**Entamoeba histolytica Malic enzyme (CL6EHI_044970)**

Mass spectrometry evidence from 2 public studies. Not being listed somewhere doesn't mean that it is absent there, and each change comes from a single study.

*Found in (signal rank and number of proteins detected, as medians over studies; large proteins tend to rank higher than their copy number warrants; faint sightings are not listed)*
- cultured cells [rank 16 of 1800 (1 study)]
- 3D intestinal model (Homo sapiens with Entamoeba histolytica) [rank 100 of 1200 (1 study)]

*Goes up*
- Entamoeba histolytica infection vs uninfected [3D intestinal tissue model of human colon]: quantified only in infected (n=3)